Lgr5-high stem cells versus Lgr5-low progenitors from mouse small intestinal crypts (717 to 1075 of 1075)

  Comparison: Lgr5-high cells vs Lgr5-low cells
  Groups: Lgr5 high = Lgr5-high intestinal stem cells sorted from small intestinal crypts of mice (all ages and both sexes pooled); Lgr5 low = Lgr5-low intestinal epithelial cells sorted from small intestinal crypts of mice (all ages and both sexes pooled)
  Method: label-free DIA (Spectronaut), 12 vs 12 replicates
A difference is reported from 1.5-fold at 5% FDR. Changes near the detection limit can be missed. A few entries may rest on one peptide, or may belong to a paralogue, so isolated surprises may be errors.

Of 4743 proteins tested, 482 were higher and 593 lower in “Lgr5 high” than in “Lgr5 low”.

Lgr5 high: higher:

| Symbol | Factor | Replicates agreeing | q |
| --- | --- | --- | --- |
| Gstm5 | 1.6x | 11/12 | 0.0001 |
| Mcm7 | 1.6x | 12/12 | 6e-06 |
| Cwf19l2 | 1.6x | 11/12 | 0.0004 |
| Farp1 | 1.6x | 12/12 | 1e-06 |
| Yy1/Yy2 | 1.6x | 11/11 | 6e-05 |
| Pea15 | 1.6x | 12/12 | 1e-05 |
| Anapc2 | 1.6x | 11/11 | 2e-05 |
| Sf3b5 | 1.6x | 12/12 | 5e-06 |
| Tox4 | 1.6x | 12/12 | 4e-05 |
| Cfap157 | 1.6x | 6/7 | 0.01 |
| Wdr82 | 1.6x | 12/12 | 8e-07 |
| Fzd5 | 1.6x | 7/8 | 0.007 |
| Nt5c2 | 1.6x | 12/12 | 6e-05 |
| Dynll2 | 1.6x | 12/12 | 4e-07 |
| Avil | 1.6x | 10/12 | 0.003 |
| Gins4 | 1.6x | 11/11 | 2e-05 |
| Dda1 | 1.6x | 12/12 | 6e-06 |
| Ddx3y | 1.6x | 12/12 | 2e-05 |
| Fads2 | 1.6x | 12/12 | 3e-05 |
| Ngef | 1.6x | 11/12 | 9e-05 |
| Hpf1 | 1.6x | 12/12 | 3e-07 |
| Cdk13 | 1.6x | 9/12 | 0.03 |
| Cnot3 | 1.6x | 12/12 | 2e-07 |
| Denr | 1.6x | 10/12 | 0.0007 |
| Mcrip2 | 1.6x | 12/12 | 3e-05 |
| Igkc | 1.6x | 10/12 | 0.0004 |
| Rrp1b | 1.6x | 12/12 | 0.0004 |
| Ewsr1 | 1.6x | 12/12 | 1e-06 |
| Fbl | 1.6x | 12/12 | 4e-06 |
| Ubap2 | 1.6x | 12/12 | 2e-05 |
| Bcap31 | 1.6x | 11/12 | 0.002 |
| Nop56 | 1.6x | 12/12 | 2e-06 |
| Ephb2 | 1.6x | 12/12 | 1e-05 |
| Apex1 | 1.6x | 12/12 | 2e-06 |
| Hdac2 | 1.6x | 12/12 | 5e-05 |
| Rbm38 | 1.6x | 11/12 | 0.0004 |
| Inip | 1.6x | 10/12 | 0.001 |
| Phpt1 | 1.6x | 12/12 | 3e-06 |
| Myg1 | 1.6x | 12/12 | 5e-06 |
| Gtf2i | 1.6x | 12/12 | 5e-06 |
| Nudt14 | 1.6x | 11/12 | 0.003 |
| Wdr43 | 1.6x | 12/12 | 1e-06 |
| Cdk4 | 1.6x | 11/12 | 8e-05 |
| Tmco1 | 1.6x | 11/12 | 0.0005 |
| Tifa | 1.6x | 12/12 | 2e-05 |
| Cox6b1 | 1.6x | 12/12 | 0.0002 |
| Mrps22 | 1.6x | 9/12 | 0.009 |
| Prmt1 | 1.6x | 12/12 | 4e-07 |
| Pcbp2 | 1.6x | 12/12 | 2e-06 |
| Rab3a | 1.6x | 10/12 | 0.0007 |
| Utp6 | 1.6x | 11/12 | 0.0003 |
| Hmmr | 1.6x | 12/12 | 6e-05 |
| Tp53bp1 | 1.6x | 11/12 | 0.0001 |
| Nudt9 | 1.6x | 11/12 | 0.007 |
| Ttn | 1.6x | 11/12 | 0.0002 |
| Abhd16a | 1.6x | 11/12 | 9e-05 |
| Dclk1 | 1.6x | 10/12 | 0.002 |
| Drap1 | 1.6x | 9/11 | 0.02 |
| Thoc3 | 1.6x | 12/12 | 3e-05 |
| Pes1 | 1.6x | 12/12 | 9e-07 |
| Timm29 | 1.6x | 12/12 | 1e-05 |
| FRRS1 | 1.5x | 11/12 | 0.0009 |
| Calm1 | 1.5x | 12/12 | 8e-05 |
| Utp15 | 1.5x | 12/12 | 5e-07 |
| Hspbp1 | 1.5x | 12/12 | 3e-06 |
| Abcb10 | 1.5x | 9/9 | 0.0009 |
| Msh2 | 1.5x | 12/12 | 6e-07 |
| S100a11 | 1.5x | 11/12 | 0.006 |
| Selenot | 1.5x | 9/12 | 0.03 |
| Trmt61a | 1.5x | 12/12 | 5e-06 |
| Atf7ip | 1.5x | 11/12 | 0.0003 |
| Hypk | 1.5x | 10/12 | 0.004 |
| Pmf1 | 1.5x | 12/12 | 3e-05 |
| Slc1a5 | 1.5x | 12/12 | 3e-07 |
| Irf2bp2 | 1.5x | 12/12 | 1e-05 |
| Cltb | 1.5x | 11/12 | 0.0001 |
| Srfbp1 | 1.5x | 11/12 | 0.0001 |
| Tpx2 | 1.5x | 11/12 | 0.001 |
| Arpc1a | 1.5x | 12/12 | 0.0001 |
| Wdr55 | 1.5x | 12/12 | 4e-06 |
| Zfr | 1.5x | 12/12 | 1e-05 |
| Spout1 | 1.5x | 11/12 | 0.0004 |
| Slc27a2 | 1.5x | 12/12 | 2e-05 |
| Lig1 | 1.5x | 12/12 | 2e-05 |
| Ppp1r14b | 1.5x | 12/12 | 5e-05 |
| Pak1ip1 | 1.5x | 12/12 | 2e-06 |
| Nfya | 1.5x | 9/12 | 0.008 |
| Tbca | 1.5x | 12/12 | 2e-05 |
| Plrg1 | 1.5x | 12/12 | 3e-06 |
| Fbxo22 | 1.5x | 12/12 | 3e-05 |
| Ubxn7 | 1.5x | 12/12 | 0.0001 |
| Bckdhb | 1.5x | 9/12 | 0.02 |
| Set | 1.5x | 12/12 | 1e-06 |
| Tspan14 | 1.5x | 12/12 | 0.0005 |
| Pwp2 | 1.5x | 11/12 | 0.0001 |
| Ica1 | 1.5x | 5/7 | 0.02 |
| Atp5pf | 1.5x | 12/12 | 3e-05 |
| Tle3 | 1.5x | 12/12 | 2e-05 |
| Slc1a4 | 1.5x | 7/8 | 0.003 |
| Xrcc6 | 1.5x | 12/12 | 2e-06 |
| Ostc | 1.5x | 12/12 | 3e-05 |
| Mta2 | 1.5x | 12/12 | 3e-06 |
| Mgst1 | 1.5x | 11/12 | 3e-05 |
| Nfia | 1.5x | 12/12 | 4e-05 |
| Timm10 | 1.5x | 12/12 | 6e-05 |
| Kcnn4 | 1.5x | 7/7 | 0.02 |
| Macrod1 | 1.5x | 12/12 | 3e-07 |
| Slmap | 1.5x | 10/12 | 0.004 |
| Acss2 | 1.5x | 12/12 | 2e-07 |
| Npm1 | 1.5x | 12/12 | 3e-05 |
| Slc7a1 | 1.5x | 12/12 | 3e-07 |
| Psme3ip1 | 1.5x | 12/12 | 0.01 |
| Rrp9 | 1.5x | 12/12 | 2e-05 |
| Wdr33 | 1.5x | 12/12 | 3e-05 |
| Smarca5 | 1.5x | 11/12 | 5e-06 |
| Wdr12 | 1.5x | 12/12 | 5e-06 |
| Rbm8a | 1.5x | 12/12 | 2e-06 |
| Ss18 | 1.5x | 9/12 | 0.01 |
| Adissp | 1.5x | 12/12 | 8e-05 |
| Ptpn6 | 1.5x | 11/12 | 0.0002 |
| Kif11 | 1.5x | 12/12 | 2e-05 |
| Rpl30 | 1.5x | 12/12 | 7e-07 |
| Mtpn | 1.5x | 12/12 | 2e-05 |
| Rpl7l1 | 1.5x | 10/12 | 0.0009 |

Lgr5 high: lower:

| Gene name | Factor | Replicates agreeing | q |
| --- | --- | --- | --- |
| Atp6v0a2 | 1.8x | 11/12 | 0.002 |
| Pcsk1 | 1.8x | 11/12 | 0.0002 |
| Cyb5r3 | 1.8x | 12/12 | 1e-05 |
| Acy3 | 1.8x | 12/12 | 3e-05 |
| Hsd17b4 | 1.8x | 12/12 | 3e-06 |
| Etfb | 1.8x | 12/12 | 8e-08 |
| Flnb | 1.8x | 12/12 | 7e-07 |
| Syk | 1.8x | 12/12 | 6e-05 |
| Polr2j | 1.8x | 10/10 | 1e-06 |
| Zzef1 | 1.8x | 12/12 | 3e-06 |
| Kiaa0319l | 1.8x | 11/12 | 9e-05 |
| Ndufa2 | 1.8x | 12/12 | 4e-07 |
| Cbr1 | 1.8x | 12/12 | 2e-06 |
| Ifi35 | 1.8x | 12/12 | 3e-07 |
| Abcg2 | 1.8x | 12/12 | 7e-06 |
| Ugt1a7 | 1.8x | 11/12 | 0.0001 |
| Gfpt1 | 1.8x | 12/12 | 1e-05 |
| Hip1r | 1.8x | 12/12 | 7e-07 |
| P01654 | 1.8x | 11/11 | 2e-05 |
| Pcyt1a | 1.8x | 12/12 | 5e-05 |
| Tmem260 | 1.8x | 6/7 | 0.002 |
| B3gnt3 | 1.8x | 11/12 | 0.002 |
| Gstk1 | 1.8x | 12/12 | 3e-06 |
| Dlst | 1.8x | 12/12 | 5e-07 |
| Nhsl3 | 1.8x | 12/12 | 2e-06 |
| Dnm2 | 1.8x | 12/12 | 6e-08 |
| Mia2 | 1.8x | 12/12 | 4e-07 |
| Vcp | 1.8x | 12/12 | 3e-07 |
| Nudt3 | 1.8x | 6/7 | 0.01 |
| Acy1 | 1.7x | 12/12 | 4e-06 |
| Lap3 | 1.7x | 12/12 | 1e-06 |
| Sarg | 1.7x | 12/12 | 1e-05 |
| Fmo4 | 1.7x | 11/12 | 0.0005 |
| Acaa2 | 1.7x | 12/12 | 6e-08 |
| Cox7a2 | 1.7x | 12/12 | 7e-05 |
| Keap1 | 1.7x | 11/12 | 0.0001 |
| Aadac | 1.7x | 12/12 | 2e-06 |
| Gpi | 1.7x | 12/12 | 4e-07 |
| Vil1 | 1.7x | 12/12 | 4e-06 |
| Chka | 1.7x | 7/8 | 0.05 |
| Plb1 | 1.7x | 11/12 | 0.0008 |
| Arpc5l | 1.7x | 12/12 | 2e-07 |
| Chpt1 | 1.7x | 12/12 | 1e-05 |
| Myh14 | 1.7x | 12/12 | 4e-07 |
| Phyh | 1.7x | 12/12 | 7e-07 |
| Pabir2/Pabir1 | 1.7x | 10/12 | 0.0009 |
| Fuom | 1.7x | 11/12 | 5e-05 |
| Abcg5 | 1.7x | 11/12 | 0.0001 |
| Tmem236 | 1.7x | 9/12 | 0.002 |
| Bche | 1.7x | 12/12 | 6e-06 |
| Lgals2 | 1.7x | 12/12 | 3e-06 |
| Amdhd2 | 1.7x | 11/12 | 2e-05 |
| Mrpl2 | 1.7x | 12/12 | 1e-05 |
| Cwc27 | 1.7x | 12/12 | 6e-05 |
| Hnf4g | 1.7x | 12/12 | 9e-06 |
| Svip | 1.7x | 8/8 | 0.002 |
| Thap4 | 1.7x | 12/12 | 2e-05 |
| Pex26 | 1.7x | 12/12 | 2e-06 |
| Txndc9 | 1.7x | 12/12 | 0.0001 |
| Cgref1 | 1.7x | 11/12 | 0.0005 |
| Nos2 | 1.7x | 8/9 | 0.01 |
| Sult1d1 | 1.7x | 12/12 | 1e-05 |
| Minpp1 | 1.7x | 12/12 | 4e-05 |
| Gna11 | 1.7x | 12/12 | 4e-06 |
| Slc25a51 | 1.7x | 11/11 | 2e-06 |
| Uap1 | 1.7x | 12/12 | 7e-06 |
| Acot13 | 1.7x | 12/12 | 6e-06 |
| Tm9sf2 | 1.7x | 11/12 | 2e-05 |
| Q91V76 | 1.7x | 12/12 | 7e-06 |
| Mrrf | 1.7x | 9/12 | 0.0004 |
| Fabp5 | 1.7x | 11/12 | 4e-05 |
| Gcnt3 | 1.7x | 11/12 | 0.0001 |
| Eps8l2 | 1.7x | 12/12 | 3e-07 |
| Muc2 | 1.7x | 12/12 | 1e-05 |
| Hdhd3 | 1.7x | 12/12 | 2e-06 |
| Rrbp1 | 1.7x | 12/12 | 1e-07 |
| Scoc | 1.7x | 12/12 | 1e-05 |
| Patj | 1.7x | 12/12 | 1e-06 |
| Dmac2 | 1.7x | 8/8 | 0.0009 |
| Inpp1 | 1.7x | 11/12 | 8e-05 |
| Por | 1.7x | 12/12 | 8e-06 |
| Pkm | 1.7x | 12/12 | 1e-06 |
| Rint1 | 1.7x | 9/12 | 0.04 |
| Cap1 | 1.7x | 12/12 | 5e-06 |
| Msra | 1.7x | 12/12 | 1e-06 |
| Crot | 1.7x | 12/12 | 3e-05 |
| Hyou1 | 1.7x | 12/12 | 5e-07 |
| Pfkl | 1.7x | 12/12 | 2e-06 |
| C1galt1 | 1.7x | 11/12 | 0.0001 |
| Cox6a1 | 1.7x | 10/11 | 0.02 |
| Atp6v1d | 1.7x | 12/12 | 3e-05 |
| Tep1 | 1.7x | 12/12 | 1e-05 |
| B2m | 1.7x | 12/12 | 7e-07 |
| Ddrgk1 | 1.7x | 12/12 | 0.0001 |
| Rnf2 | 1.7x | 11/12 | 0.0009 |
| Mcm3ap | 1.7x | 11/11 | 2e-05 |
| Guca2a | 1.6x | 9/11 | 0.01 |
| Xpnpep1 | 1.6x | 12/12 | 8e-06 |
| Cyp51a1 | 1.6x | 11/12 | 9e-05 |
| Tax1bp1 | 1.6x | 11/12 | 0.001 |
| Chmp6 | 1.6x | 11/12 | 0.004 |
| Dgat1 | 1.6x | 12/12 | 9e-05 |
| Bsdc1 | 1.6x | 12/12 | 9e-07 |
| Gal3st2 | 1.6x | 10/12 | 0.0008 |
| Cib1 | 1.6x | 12/12 | 8e-06 |
| A1cf | 1.6x | 12/12 | 0.0002 |
| Pgam5 | 1.6x | 12/12 | 3e-05 |
| Mocs1 | 1.6x | 12/12 | 2e-05 |
| Ppox | 1.6x | 12/12 | 0.0002 |
| Pnpla6 | 1.6x | 12/12 | 0.0005 |
| Rnf17 | 1.6x | 11/12 | 0.0004 |
| Zdhhc5 | 1.6x | 9/9 | 0.002 |
| Larp4b | 1.6x | 12/12 | 4e-07 |
| Cyb5b | 1.6x | 12/12 | 1e-05 |
| Prdm16 | 1.6x | 11/12 | 8e-06 |
| Rmdn3 | 1.6x | 12/12 | 1e-05 |
| Tbc1d15 | 1.6x | 9/12 | 0.04 |
| Ddc | 1.6x | 11/12 | 5e-05 |
| Hsd17b7 | 1.6x | 11/12 | 0.0005 |
| Atl2 | 1.6x | 12/12 | 3e-06 |
| Gltp | 1.6x | 12/12 | 1e-05 |
| Styk1 | 1.6x | 12/12 | 2e-06 |
| Pdha1 | 1.6x | 12/12 | 3e-07 |
| Pgrmc1 | 1.6x | 12/12 | 4e-07 |
| Vmp1 | 1.6x | 11/12 | 0.0009 |
| Anxa5 | 1.6x | 11/12 | 0.0001 |
| Uap1l1 | 1.6x | 12/12 | 2e-05 |
| Decr2 | 1.6x | 12/12 | 6e-06 |
| Sigirr | 1.6x | 10/11 | 0.0003 |
| Stx17 | 1.6x | 11/12 | 0.0001 |
| Parp9 | 1.6x | 12/12 | 1e-06 |
| Fahd2a | 1.6x | 11/12 | 2e-05 |
| Cyp2s1 | 1.6x | 11/12 | 5e-05 |
| Lgals4 | 1.6x | 11/12 | 5e-06 |
| Pnpo | 1.6x | 12/12 | 6e-07 |
| Stat3 | 1.6x | 12/12 | 2e-05 |
| Krt19 | 1.6x | 12/12 | 2e-06 |
| Cfb | 1.6x | 11/12 | 0.01 |
| S100a6 | 1.6x | 11/12 | 0.0005 |
| Slc39a11 | 1.6x | 11/12 | 0.0003 |
| Cpt2 | 1.6x | 12/12 | 4e-07 |
| Gsdmd | 1.6x | 12/12 | 5e-05 |
| Tln1 | 1.6x | 12/12 | 6e-06 |
| Cda | 1.6x | 11/12 | 0.0003 |
| Pdia6 | 1.6x | 12/12 | 3e-07 |
| Dtx3l | 1.6x | 12/12 | 3e-06 |
| Gsr | 1.6x | 12/12 | 5e-08 |
| Pld1 | 1.6x | 12/12 | 2e-07 |
| Eno1 | 1.6x | 12/12 | 5e-07 |
| Agpat5 | 1.6x | 12/12 | 5e-05 |
| Hspa5 | 1.6x | 12/12 | 6e-08 |
| Lrrc59 | 1.6x | 12/12 | 5e-06 |
| Prrc1 | 1.6x | 11/12 | 5e-05 |
| Fkbp2 | 1.6x | 12/12 | 9e-07 |
| Abcb1a | 1.6x | 12/12 | 5e-05 |
| Mrpl53 | 1.6x | 12/12 | 2e-05 |
| Hpdl | 1.6x | 12/12 | 4e-07 |
| Scrn3 | 1.6x | 12/12 | 1e-05 |
| Lamtor1 | 1.6x | 12/12 | 3e-07 |
| Camk2d | 1.6x | 12/12 | 6e-08 |
| Snx9 | 1.6x | 12/12 | 5e-07 |
| Mrps23 | 1.6x | 12/12 | 8e-08 |
| Smpdl3a | 1.6x | 10/12 | 0.001 |
| Serpinb6 | 1.6x | 12/12 | 6e-06 |
| Pex14 | 1.6x | 11/12 | 0.0002 |
| Crat | 1.6x | 12/12 | 4e-05 |
| Mdp1 | 1.6x | 12/12 | 2e-07 |
| Acot8 | 1.6x | 12/12 | 2e-06 |
| B4galnt1 | 1.6x | 12/12 | 2e-07 |
| Rgs3 | 1.6x | 11/12 | 0.003 |
| Odr4 | 1.6x | 11/12 | 9e-05 |
| Tm9sf4 | 1.6x | 11/12 | 2e-05 |
| Hba | 1.6x | 12/12 | 0.0002 |
| Wipi2 | 1.6x | 9/12 | 0.02 |
| Ndufb4 | 1.5x | 12/12 | 3e-07 |
| Golph3 | 1.5x | 12/12 | 6e-07 |
| Cat | 1.5x | 11/12 | 0.0002 |
| Arfgap1 | 1.5x | 11/12 | 0.0001 |
| Yipf5 | 1.5x | 10/12 | 0.0009 |
| Dstn | 1.5x | 12/12 | 8e-08 |
| Mtnd4 | 1.5x | 11/12 | 0.0002 |
| Nudt4 | 1.5x | 12/12 | 5e-05 |
| Etfa | 1.5x | 12/12 | 1e-07 |
| Rab1b | 1.5x | 12/12 | 2e-06 |
| Aldoc | 1.5x | 12/12 | 7e-06 |
| Tmem41b | 1.5x | 10/12 | 0.008 |
| Atp2a2 | 1.5x | 12/12 | 1e-06 |
| Mrpl50 | 1.5x | 11/12 | 0.0002 |
| Vdac2 | 1.5x | 12/12 | 5e-07 |
| Dym | 1.5x | 7/7 | 0.0001 |
| Itga3 | 1.5x | 12/12 | 8e-07 |
| Sdhaf1 | 1.5x | 12/12 | 5e-06 |
| Chmp1b1 | 1.5x | 12/12 | 0.0003 |
| Nsdhl | 1.5x | 12/12 | 2e-05 |
| Shpk | 1.5x | 12/12 | 4e-05 |
| Fblim1 | 1.5x | 10/12 | 0.009 |
| Atp6v1e1 | 1.5x | 12/12 | 5e-07 |
| Ndrg3 | 1.5x | 12/12 | 1e-06 |
| Ndufb10 | 1.5x | 12/12 | 2e-06 |
| Cmpk1 | 1.5x | 12/12 | 4e-07 |
| Bcar3 | 1.5x | 12/12 | 8e-07 |
| Q8K039 | 1.5x | 10/11 | 0.003 |
| Pdia2 | 1.5x | 10/12 | 0.007 |
| Pdcd6ip | 1.5x | 12/12 | 7e-07 |
| Got1 | 1.5x | 12/12 | 1e-05 |
| Adgrg7 | 1.5x | 12/12 | 7e-06 |
| Anks4b | 1.5x | 12/12 | 1e-05 |
| Arcn1 | 1.5x | 12/12 | 2e-06 |
| Fut8 | 1.5x | 11/12 | 2e-05 |
| Cox6c | 1.5x | 12/12 | 1e-06 |
| Ttc5 | 1.5x | 3/3 | 0.03 |
| Mrpl34 | 1.5x | 12/12 | 0.0002 |
| Ndufa5 | 1.5x | 12/12 | 2e-07 |
| Htatip2 | 1.5x | 12/12 | 2e-05 |
| Prr15 | 1.5x | 10/12 | 0.002 |
| Sel1l3 | 1.5x | 12/12 | 5e-05 |
| Aprt | 1.5x | 11/12 | 3e-05 |
| Hadh | 1.5x | 12/12 | 1e-06 |
| Pbld1 | 1.5x | 12/12 | 2e-05 |
| Pdxdc1 | 1.5x | 12/12 | 4e-07 |
| Chmp1a | 1.5x | 11/12 | 0.0001 |
| Ssr4 | 1.5x | 11/12 | 8e-05 |
| Yipf4 | 1.5x | 12/12 | 2e-06 |
| Dnajc3 | 1.5x | 11/12 | 0.0002 |
| Casp1 | 1.5x | 12/12 | 2e-05 |
| Hint3 | 1.5x | 12/12 | 0.0001 |
| Mtmr12 | 1.5x | 12/12 | 0.0002 |
| Enpp3 | 1.5x | 11/11 | 0.0003 |
| Sqor | 1.5x | 12/12 | 3e-06 |
| Sord | 1.5x | 12/12 | 5e-06 |
| Dock5 | 1.5x | 12/12 | 5e-05 |
| Btnl1 | 1.5x | 11/12 | 0.001 |
| Dtd2 | 1.5x | 11/12 | 0.0003 |
| Tap2 | 1.5x | 12/12 | 5e-05 |
| Lmna | 1.5x | 12/12 | 3e-06 |